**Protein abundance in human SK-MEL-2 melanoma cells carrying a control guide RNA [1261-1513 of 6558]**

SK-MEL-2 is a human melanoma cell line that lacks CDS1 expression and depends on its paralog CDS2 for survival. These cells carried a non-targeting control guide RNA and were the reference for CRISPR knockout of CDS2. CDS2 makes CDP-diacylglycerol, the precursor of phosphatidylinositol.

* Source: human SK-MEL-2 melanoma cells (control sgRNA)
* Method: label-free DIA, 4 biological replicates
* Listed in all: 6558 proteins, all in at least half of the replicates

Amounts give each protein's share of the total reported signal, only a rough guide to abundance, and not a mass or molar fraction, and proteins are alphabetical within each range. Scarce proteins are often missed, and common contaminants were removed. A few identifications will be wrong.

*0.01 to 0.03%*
* ACAA2
* ACADSB
* ACADVL
* ACIN1
* ACO1
* ADAR
* AGPS
* AHNAK2
* ALDH3A2
* ANKS1A
* ANLN
* ANP32E
* ARF5
* ARF6
* ARFIP2
* ARHGAP18
* ARL2
* ARL6IP5
* ATP2B1/ATP2B4
* ATP5MJ
* ATP6V1C1
* ATP6V1G1
* BNIP1
* CA8
* CAPN2
* CAT
* CBFB
* CD2BP2
* CDIPT
* CEBPZ
* CENPF
* CHD4
* CHMP1A
* CIAPIN1
* CISD2
* CLPB
* CLPP
* COL6A1
* COPS2
* COPS3
* COPS4
* COPS6
* COPS8
* CPNE1
* CPSF7
* CSTF2/CSTF2T
* CYC1
* DARS2
* DCTN3
* DDRGK1
* DDX27
* DDX47
* DECR1
* DIAPH1
* DNAJC9
* DNM2/DNM1
* DPH2
* DPP3
* DR1
* DUSP3
* DYNC1LI2
* DYNLRB1
* ECD
* EIF2B2
* EIF4A2
* ELOB
* ENO2
* ERAP1
* ERLIN1
* EXOSC10
* EXOSC2
* FANCI
* FIP1L1
* FLT1
* GALNT9
* GAPVD1
* GFPT1
* GFUS
* GHITM
* GIPC1
* GLRX5
* GPD2
* GRB2
* GRWD1
* HCFC1
* HDAC2
* HEBP1
* HEXA
* HIBADH
* HPCAL1
* HYPK
* ICAM1
* IDI1
* IFIT3
* IGF2BP3
* IGF2R
* ILKAP
* IPO5/RANBP6
* ISOC1
* JAGN1
* KANK2
* KLC1
* KPNA6
* KRR1
* LANCL1
* LBR
* LGALS3BP
* LMAN1
* LSM7
* LSM8
* MAGEC1
* MANF
* MAP2K3
* MAPK1
* MBNL1
* MCM4
* MCM6
* MESD
* MKI67
* MLEC
* MORF4L2
* MRPL24
* MRPL46
* MRPL47
* MRPL50
* MRPL53
* MRPS18B
* MRPS22
* MRPS23
* MRPS26
* MRPS28
* MRPS5
* MRPS7
* MTCH2
* MTHFD1L
* MTREX
* MYCBP
* NAE1
* NAPA
* NAT10
* NBEAL2
* NCSTN
* NDUFAF3
* NDUFB10
* NDUFB11
* NHP2
* NIN/RRBP1
* NIP7
* NMD3
* NPLOC4
* NUCB1
* NUDCD2
* NUP160
* NUP37
* OTUB1
* P3H1
* PAK1IP1
* PALS2
* PAM16
* PBK
* PC
* PCYT1A
* PDCD5
* PFKL
* PGP
* PMM2
* POLDIP3
* POLE3
* POLR1A
* POLR1C
* POLR2G
* POLR2L
* POR
* PPA2
* PPIE
* PPP1R14B
* PPP5C
* PPP6R3
* PREB
* PREP
* PRKAG1
* PRPS1
* PRRC2C
* PSIP1
* PSMD4
* PSMD9
* PTPA
* PUM3
* QNG1
* RAB13
* RAB27A
* RAB8A
* RBM12
* RCN2
* REXO4
* RFC5
* RHOG
* RLBP1
* RPF2
* RPL7L1
* RSU1
* RTN3
* S100A14
* S100A4
* SBDS
* SCAMP3
* SCARB2
* SCO1
* SEC16A
* SEPTIN10
* SLC25A22
* SMARCC1
* SMC1A
* SMC2
* SMC3
* SNAP23
* SNX1
* SNX2
* SON
* SRFBP1
* SRP68
* SRRM1
* SRSF2
* STK10
* SUMF2
* SYNGR2
* TBRG4
* TCERG1
* TFAM
* TFB2M
* THEM6
* TIPRL
* TM9SF3
* TMEM123
* TOMM20
* TRAPPC3
* TRIM24
* TTLL12
* TWF2
* TXLNA
* TXNRD1
* UBAP2L
* UBE2G2
* UBE2S
* UBTF
* UCK2
* UQCRB
* UTP18
* VCY
* XPO5
* YKT6
* ZC3H15
* ZNRD2